**Bos taurus RAN, GTP-binding nuclear protein Ran**

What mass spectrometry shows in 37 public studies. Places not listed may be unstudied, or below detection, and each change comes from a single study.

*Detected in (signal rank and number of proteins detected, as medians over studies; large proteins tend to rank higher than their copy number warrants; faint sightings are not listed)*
submandibular gland; #61 of 3100 (1 study)
granulosa cells; #120 of 4100 (1 study)
cumulus cells; #100 of 2100 (1 study)
anterior pituitary; #150 of 3800 (1 study)
MDBK cells (Bos taurus with Caprine alphaherpesvirus 1); #190 of 3100 (1 study)
MDBK cells; #190 of 3100 (1 study)
testis; #260 of 4400 (1 study)
blood serum; #98 of 400 (1 study)
endometrial epithelial cells; #220 of 1700 (1 study)
peripheral blood lymphocytes; #230 of 1900 (1 study)
corpus luteum; #220 of 1700 (1 study)
vitreous humor; #200 of 1200 (1 study)
milk somatic cells; #250 of 1500 (1 study)
oocytes; #200 of 700 (2 studies, 190 to 210)
cerebral cortex; #330 of 1200 (1 study)
rumen epithelium; #540 of 3000 (1 study)
kidney; #800 of 5200 (1 study)
myoblasts; #790 of 4800 (1 study)
longissimus thoracis muscle; #280 of 600 (1 study)
blastocyst; #560 of 2200 (2 studies, 120 to 1000)
arcuate nucleus; #870 of 4300 (1 study)
Brie cheese (microbial community with Bos taurus); #510 of 1400 (1 study)
skeletal muscle; #450 of 940 (1 study)
4-6 cell embryo; #660 of 1600 (1 study)
sperm; #690 of 1700 (3 studies, 580 to 750)
embryo; #790 of 1700 (1 study)
8-12 cell embryo; #840 of 1600 (1 study)

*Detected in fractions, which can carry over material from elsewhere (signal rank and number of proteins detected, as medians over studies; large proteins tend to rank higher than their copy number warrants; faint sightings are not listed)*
vitreous humor, extracellular vesicles; #50 of 970 (1 study)
lens cortex, insoluble fraction; #62 of 1200 (1 study)
blood serum, filter-retained particles; #78 of 1100 (1 study)
lens cortex, soluble fraction; #93 of 710 (1 study)
fetal bovine serum, small extracellular vesicles; #100 of 800 (1 study)
uterine fluid, extracellular vesicles; #220 of 1600 (2 studies, 200 to 240)
endometrium, decellularized extracellular matrix; #320 of 1900 (1 study)
ovarian cortex, decellularized extracellular matrix; #330 of 1900 (1 study)
ovarian medulla, decellularized extracellular matrix; #370 of 2200 (1 study)
BL20 cells, extracellular vesicles (Bos taurus with Theileria annulata); #230 of 810 (1 study)
oviduct, decellularized extracellular matrix; #410 of 2500 (1 study)
rod outer segments, membranes; #660 of 2900 (1 study)

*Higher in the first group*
TNFα/IL-6/sIL-6R cytokines vs untreated — culture medium of knee articular cartilage explants from 1-2-week-old calves — 3x (n=3)
blastocyst vs 8-12 cell stage — pools of 4 in vivo-developed embryos from Holstein donor cows — 2.6x (n=4)
heat inactivation after EV depletion vs heat inactivation before EV depletion — small extracellular vesicles isolated by ultracentrifugation from foetal bovine serum — 2x (n=3)

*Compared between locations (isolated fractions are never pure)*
outer cortex region 1 vs outer cortex region 2 — insoluble fraction of lens cortex fiber cells from bovine lenses — 1.7x lower (n=4)
outer cortex region 1 vs outer cortex region 2 — soluble fraction of lens cortex fiber cells from bovine lenses — 1.5x lower (n=4)
outer cortex region 2 vs inner cortex — insoluble fraction of lens cortex fiber cells from bovine lenses — 1.7x lower (n=4)